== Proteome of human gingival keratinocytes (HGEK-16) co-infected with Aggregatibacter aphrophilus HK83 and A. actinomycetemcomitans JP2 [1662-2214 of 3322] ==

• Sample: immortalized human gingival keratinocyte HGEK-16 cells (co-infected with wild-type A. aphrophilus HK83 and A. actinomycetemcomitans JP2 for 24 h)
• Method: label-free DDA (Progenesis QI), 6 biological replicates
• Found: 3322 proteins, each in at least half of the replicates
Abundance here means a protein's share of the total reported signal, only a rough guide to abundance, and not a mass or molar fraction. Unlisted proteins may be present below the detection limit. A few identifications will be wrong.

• PARVA  46 ppm
• STX6  46 ppm
• NDUFS4  46 ppm
• MYO1E  46 ppm
• HIBCH  46 ppm
• SH3GLB1  46 ppm
• OXSR1  46 ppm
• rpsC from Aggregatibacter aphrophilus  46 ppm
• SON  46 ppm
• MXRA7  46 ppm
• POLDIP2  46 ppm
• ALDH16A1  45 ppm
• POLR1G  45 ppm
• UQCC2  45 ppm
• PMPCA  45 ppm
• MAP7D1  45 ppm
• COPS4  45 ppm
• RPRD1A  45 ppm
• STX12  45 ppm
• COPS5  45 ppm
• ZNF185  45 ppm
• OSBP  45 ppm
• PLA2G4A  45 ppm
• CHMP1A  45 ppm
• PC  45 ppm
• DCUN1D1  45 ppm
• SNCG  44 ppm
• DRG1  44 ppm
• RAB3GAP2  44 ppm
• GTF2I  44 ppm
• APOE  44 ppm
• MSLN  44 ppm
• SLC20A2  44 ppm
• SMARCC2  44 ppm
• TPD52L1  44 ppm
• HEXA  44 ppm
• SRRM1  44 ppm
• CPOX  44 ppm
• PPIH  43 ppm
• DAPK3  43 ppm
• SMC3  43 ppm
• PPAT  43 ppm
• COPS7A  43 ppm
• CKS1B  43 ppm
• PPP5C  43 ppm
• METAP1  43 ppm
• DNASE2  43 ppm
• NIF3L1  43 ppm
• PRKAB1/PRKAB2  43 ppm
• DLGAP4  43 ppm
• PPME1  43 ppm
• PGP  43 ppm
• UBE2L6  43 ppm
• GRSF1  43 ppm
• IGF2R  43 ppm
• clpB from Aggregatibacter actinomycetemcomitans  43 ppm
• EIF5  43 ppm
• NUP35  42 ppm
• PSMB3  42 ppm
• ECHDC3  42 ppm
• CDH3  42 ppm
• RRAS2  42 ppm
• RBBP9  42 ppm
• GM2A  42 ppm
• tsf from Aggregatibacter actinomycetemcomitans  42 ppm
• YTHDF3  42 ppm
• NCKAP1  42 ppm
• SNX12  42 ppm
• GYS1  42 ppm
• ASNS  42 ppm
• SCC1398_0208155 from Aggregatibacter actinomycetemcomitans  42 ppm
• SERPINB8  42 ppm
• FAM129A  42 ppm
• PICALM  42 ppm
• AP3D1  42 ppm
• PPIE  42 ppm
• SNW1  42 ppm
• BOP1  42 ppm
• STT3B  42 ppm
• PLCB3  42 ppm
• PDS5A  42 ppm
• SEC22B  42 ppm
• BAIAP2  42 ppm
• GLDC  42 ppm
• PAIP1  42 ppm
• KPNA1  42 ppm
• ADJ80_04790 from Aggregatibacter aphrophilus  41 ppm
• CAVIN3  41 ppm
• CPD  41 ppm
• HGS  41 ppm
• MTPN  41 ppm
• PPP1R12A  41 ppm
• AP3B1/AP3B2  41 ppm
• FLOT2  41 ppm
• MMUT  41 ppm
• OCIAD2  41 ppm
• SMARCE1  41 ppm
• SUPT5H  41 ppm
• TBL3  41 ppm
• MRPL13  41 ppm
• HSPBP1  41 ppm
• PLAA  41 ppm
• ABCD3  41 ppm
• MRPL45  41 ppm
• NT5C3A  41 ppm
• SNRPB2  41 ppm
• CSNK1A1  41 ppm
• PRKAR1A  40 ppm
• SAR1B  40 ppm
• NECAP2  40 ppm
• WASHC3  40 ppm
• MP68  40 ppm
• CCDC6  40 ppm
• GNPDA1  40 ppm
• U2SURP  40 ppm
• RPL7L1  40 ppm
• RNASEH2A  40 ppm
• CD2BP2  40 ppm
• NDUFA9  40 ppm
• PFKM  40 ppm
• SLC25A13  40 ppm
• KCTD12  40 ppm
• LIPA  40 ppm
• UBXN7  40 ppm
• BAX  40 ppm
• SPINT1  40 ppm
• ITPR3  40 ppm
• AFAP1L2  39 ppm
• MRPL46  39 ppm
• POLR2A  39 ppm
• HTRA1  39 ppm
• MVK  39 ppm
• TIPRL  39 ppm
• RAB9A  39 ppm
• TSSC4  39 ppm
• SNX5  39 ppm
• AATF  39 ppm
• PRPSAP2  39 ppm
• DAP3  39 ppm
• EXOSC10  39 ppm
• NDUFB8  39 ppm
• ELP1  39 ppm
• MAGOHB/MAGOH  39 ppm
• POLR1D  39 ppm
• RIDA  39 ppm
• NUP153  39 ppm
• RBMS1  39 ppm
• SEC63  39 ppm
• CARM1  39 ppm
• GGH  39 ppm
• SMTN  39 ppm
• ASAH1  39 ppm
• ISOC1  39 ppm
• RPS6KA1  39 ppm
• UROD  39 ppm
• TRIP6  38 ppm
• rplK from Aggregatibacter actinomycetemcomitans  38 ppm
• KYNU  38 ppm
• AP2A1  38 ppm
• SSSCA1  38 ppm
• PDLIM7  38 ppm
• LSM14B  38 ppm
• PSIP1  38 ppm
• C11orf68  38 ppm
• DDX39A  38 ppm
• SUMF2  38 ppm
• SLC44A2  38 ppm
• NUP98  38 ppm
• PPP4R1  38 ppm
• ACOT1/ACOT2  38 ppm
• DSG1  38 ppm
• CLPX  38 ppm
• DNAJA3  38 ppm
• ATP6AP2  38 ppm
• SLC25A4  38 ppm
• DCTN4  38 ppm
• PYCR2  37 ppm
• RTKN  37 ppm
• RALA  37 ppm
• EIF2B3  37 ppm
• PTPRF  37 ppm
• PNPT1  37 ppm
• TSG101  37 ppm
• TMEM214  37 ppm
• DHFR  37 ppm
• FAM120A  37 ppm
• HDAC1  37 ppm
• ZNF326  37 ppm
• TXNDC9  37 ppm
• TRMT6  37 ppm
• HLA-C  37 ppm
• SRC/FYN  37 ppm
• ENAH  37 ppm
• MYDGF  37 ppm
• RAD50  37 ppm
• TMX2  37 ppm
• CHORDC1  37 ppm
• MMAB  37 ppm
• PTPN11  37 ppm
• pgk from Aggregatibacter actinomycetemcomitans  36 ppm
• OAS2  36 ppm
• ADJ80_11005 from Aggregatibacter aphrophilus  36 ppm
• EIF4A2  36 ppm
• MBOAT7  36 ppm
• CSTF2T  36 ppm
• NAT10  36 ppm
• PDCD10  36 ppm
• MRPS36  36 ppm
• ST14  36 ppm
• IGFBP7  36 ppm
• GATD3  36 ppm
• DDI2  36 ppm
• UBR4  36 ppm
• SQLE  36 ppm
• CHMP4A  36 ppm
• PPP1CC  36 ppm
• TMEM43  36 ppm
• DTYMK  36 ppm
• GEMIN6  36 ppm
• CFL2  36 ppm
• SPAG9  36 ppm
• ANLN  36 ppm
• NDUFA10  36 ppm
• NUP155  36 ppm
• NUDCD1  36 ppm
• CD46  36 ppm
• EXOSC6  36 ppm
• TATDN1  35 ppm
• TMA16  35 ppm
• PPID  35 ppm
• USP7  35 ppm
• SCC1398_0204500 from Aggregatibacter actinomycetemcomitans  35 ppm
• TOMM22  35 ppm
• PLRG1  35 ppm
• mdh from Aggregatibacter actinomycetemcomitans  35 ppm
• NT5DC1  35 ppm
• NDUFS7  35 ppm
• PRKAR2A  35 ppm
• PAK1  35 ppm
• RRS1  35 ppm
• UPP1  35 ppm
• EPS15L1  35 ppm
• OXCT1  35 ppm
• PPP4C  35 ppm
• pckA from Aggregatibacter actinomycetemcomitans  35 ppm
• PRRC2C  35 ppm
• TRMT10C  35 ppm
• FGFBP1  35 ppm
• ZFR  35 ppm
• AIP  35 ppm
• MRPL1  35 ppm
• NUP107  35 ppm
• CELF1  35 ppm
• PFKFB2  35 ppm
• APLP2  34 ppm
• FAF1  34 ppm
• MRPS27  34 ppm
• BICD2  34 ppm
• TM9SF2  34 ppm
• REPS1  34 ppm
• DIS3  34 ppm
• RAB13  34 ppm
• PAWR  34 ppm
• FOSL2  34 ppm
• NCAPH  34 ppm
• LAMC1  34 ppm
• ECPAS  34 ppm
• MRPS22  34 ppm
• REEP5  34 ppm
• GPX4  34 ppm
• TCERG1  34 ppm
• STX5  34 ppm
• MCU  34 ppm
• CD58  34 ppm
• SEC31A  33 ppm
• NUP160  33 ppm
• MVD  33 ppm
• NTMT1  33 ppm
• RAB35  33 ppm
• UBQLN4  33 ppm
• PPP3CA  33 ppm
• MPZL1  33 ppm
• DDX42  33 ppm
• ILK  33 ppm
• RAB31  33 ppm
• UCK2  33 ppm
• LUZP1  33 ppm
• PPP6R3  33 ppm
• rpsG from Aggregatibacter actinomycetemcomitans  33 ppm
• IMPA2  33 ppm
• ME1  33 ppm
• MYO1D  33 ppm
• ZC3H15  33 ppm
• HERC4  33 ppm
• HBS1L  33 ppm
• TTC1  33 ppm
• TNS4  33 ppm
• HGH1  33 ppm
• STAM2  33 ppm
• ACO1  33 ppm
• PKN2  33 ppm
• ACIN1  33 ppm
• BCLAF1  33 ppm
• OPA1  33 ppm
• SMC1A  33 ppm
• PLEK2  33 ppm
• gpmA from Aggregatibacter aphrophilus  32 ppm
• CHMP6  32 ppm
• NCAPD2  32 ppm
• STAG1  32 ppm
• IFI35  32 ppm
• NUP37  32 ppm
• WDR75  32 ppm
• GRWD1  32 ppm
• SNX6  32 ppm
• OCIAD1  32 ppm
• CMAS  32 ppm
• MCRIP1  32 ppm
• AP3S1  32 ppm
• NQO2  32 ppm
• IDH3B  32 ppm
• ARHGEF1  32 ppm
• RFC5  32 ppm
• rplV from Aggregatibacter actinomycetemcomitans  32 ppm
• YTHDF1  32 ppm
• HUWE1  32 ppm
• MMP14  32 ppm
• BLMH  32 ppm
• IGBP1  32 ppm
• FDXR  32 ppm
• rplR from Aggregatibacter aphrophilus  32 ppm
• MYO6  32 ppm
• SURF6  32 ppm
• WTAP  31 ppm
• SHC1  31 ppm
• MTCH2  31 ppm
• rpsH from Aggregatibacter actinomycetemcomitans  31 ppm
• ACT75_06365 from Aggregatibacter actinomycetemcomitans  31 ppm
• CYGB  31 ppm
• NELFA  31 ppm
• PRXL2A  31 ppm
• RFC4  31 ppm
• WDR12  31 ppm
• SEC23B  31 ppm
• MTX1  31 ppm
• MACF1  31 ppm
• eno from Aggregatibacter aphrophilus  31 ppm
• NUP205  31 ppm
• PMVK  31 ppm
• A0A2R8Y570, Protein 4.1  31 ppm
• POFUT1  31 ppm
• ACBD3  31 ppm
• def from Aggregatibacter aphrophilus  31 ppm
• SEC23A  31 ppm
• SDF2L1  31 ppm
• CPSF3  31 ppm
• PTPN12  31 ppm
• ZRANB2  30 ppm
• GIPC1  30 ppm
• FADS2  30 ppm
• LEMD3  30 ppm
• ACT75_05940 from Aggregatibacter actinomycetemcomitans  30 ppm
• ACT75_11195 from Aggregatibacter actinomycetemcomitans  30 ppm
• ENDOD1  30 ppm
• MACROH2A2  30 ppm
• MFF  30 ppm
• MKKS  30 ppm
• GFM1  30 ppm
• SEC16A  30 ppm
• MCMBP  30 ppm
• GOLPH3  30 ppm
• DOCK6  30 ppm
• SERPINB13  30 ppm
• NDUFB3  30 ppm
• IDH3G  30 ppm
• BROX  30 ppm
• MRPL58  30 ppm
• LNPK  30 ppm
• CPSF1  30 ppm
• RPL34  30 ppm
• MGME1  30 ppm
• MOV10  30 ppm
• SAP30BP  30 ppm
• XPO5  30 ppm
• EXOSC7  30 ppm
• PKP1  30 ppm
• NELFB  30 ppm
• ENY2  30 ppm
• PKP2  29 ppm
• C20orf27  29 ppm
• GMPPB  29 ppm
• MAPK14  29 ppm
• MCCC2  29 ppm
• POLR2E  29 ppm
• NT5E  29 ppm
• CEBPZ  29 ppm
• NOC2L  29 ppm
• PIGT  29 ppm
• PDIA5  29 ppm
• PDHX  29 ppm
• GNAQ  29 ppm
• HEATR1  29 ppm
• CHERP  29 ppm
• CLIP1  29 ppm
• NAPG  29 ppm
• FN1  29 ppm
• RPAP3  29 ppm
• SFXN3  29 ppm
• MRPS18B  29 ppm
• NOP16  29 ppm
• NCLN  29 ppm
• NRBP1  29 ppm
• APP  29 ppm
• TMEM126A  29 ppm
• YTHDF2  28 ppm
• CUL3  28 ppm
• EDC4  28 ppm
• PRPF6  28 ppm
• GINS3  28 ppm
• AP2S1  28 ppm
• TOLLIP  28 ppm
• SAP18  28 ppm
• MRPL19  28 ppm
• NOL3  28 ppm
• VPS4A  28 ppm
• COMMD8  28 ppm
• THOP1  28 ppm
• ITGB6  28 ppm
• CASP1  28 ppm
• rpsS from Aggregatibacter aphrophilus  28 ppm
• IST1  28 ppm
• ZPR1  28 ppm
• WDR18  28 ppm
• STK26  28 ppm
• EXOC8  28 ppm
• PRPF3  28 ppm
• MTHFD1L  28 ppm
• ICAM1  28 ppm
• PPIL3  28 ppm
• NUP50  28 ppm
• PROSER2  28 ppm
• NHERF1  28 ppm
• RHAA1_04166 from Aggregatibacter actinomycetemcomitans  28 ppm
• AQR  28 ppm
• zapB from Aggregatibacter actinomycetemcomitans  28 ppm
• TXNRD1  28 ppm
• RALB  27 ppm
• rplF from Aggregatibacter aphrophilus  27 ppm
• ORMDL2  27 ppm
• PPP2R1B  27 ppm
• ATP6V1C1  27 ppm
• GTF2F1  27 ppm
• DDX41  27 ppm
• TBCE  27 ppm
• RWDD1  27 ppm
• TES  27 ppm
• NOSIP  27 ppm
• SART3  27 ppm
• CUL2  27 ppm
• DNTTIP2  27 ppm
• MAPK3  27 ppm
• BZW2  27 ppm
• GALE  27 ppm
• PTRH2  27 ppm
• GINS2  27 ppm
• MRPS31  27 ppm
• P3H1  27 ppm
• POLR2D  27 ppm
• MIA3  27 ppm
• BCL10  27 ppm
• LACTB2  27 ppm
• BAG2  27 ppm
• PIH1D1  27 ppm
• WDR44  27 ppm
• GBA  27 ppm
• GSTM3  27 ppm
• NAE1  27 ppm
• ELAC2  27 ppm
• GAPVD1  27 ppm
• GPS1  26 ppm
• MRPL15  26 ppm
• DAGLB  26 ppm
• DHRS7B  26 ppm
• rplC from Aggregatibacter aphrophilus  26 ppm
• SRXN1  26 ppm
• IKBIP  26 ppm
• SEC23IP  26 ppm
• PNN  26 ppm
• DPM1  26 ppm
• pyk from Aggregatibacter actinomycetemcomitans  26 ppm
• EPS15  26 ppm
• SIRT5  26 ppm
• SEC11A  26 ppm
• ACTR5  26 ppm
• OAS3  26 ppm
• GOLGB1  26 ppm
• MGAT1  26 ppm
• DARS2  26 ppm
• STRN  26 ppm
• ALDH2  26 ppm
• EIF1AD  26 ppm
• NMI  26 ppm
• AAMDC  26 ppm
• GSTK1  26 ppm
• DLG1  26 ppm
• H0Y626, RING-type E3 ubiquitin transferase  26 ppm
• VPS25  26 ppm
• ALDH1B1  26 ppm
• PITRM1  25 ppm
• SNTB2  25 ppm
• IFIT2  25 ppm
• HCFC1  25 ppm
• DDX56  25 ppm
• GPC1  25 ppm
• MRPL37  25 ppm
• LSM4  25 ppm
• GINS4  25 ppm
• ERAP2  25 ppm
• TMEM192  25 ppm
• TIMM10  25 ppm
• AKAP2  25 ppm
• NCBP2  25 ppm
• GSDME  25 ppm
• DBT  25 ppm
• CD2AP  25 ppm
• GNAI1  25 ppm
• CLIC3  25 ppm
• SRPRA  25 ppm
• LRRC8A  25 ppm
• SPATS2L  25 ppm
• ISY1  25 ppm
• HSDL2  25 ppm
• CNOT1  25 ppm
• PGM3  25 ppm
• ESRP1  25 ppm
• TYMS  24 ppm
• DHRS4  24 ppm
• GUSB  24 ppm
• ADJ80_11075 from Aggregatibacter actinomycetemcomitans  24 ppm
• PSME3IP1  24 ppm
• MFAP1  24 ppm
• PTBP3  24 ppm
• RBM12  24 ppm
• PSPH  24 ppm
• YES1  24 ppm
• BLOC1S2  24 ppm
• SMIM20  24 ppm
• NSF  24 ppm
• CNP  24 ppm
• NUMB  24 ppm
• SRPK1  24 ppm
• RRAS  24 ppm
• ZW10  24 ppm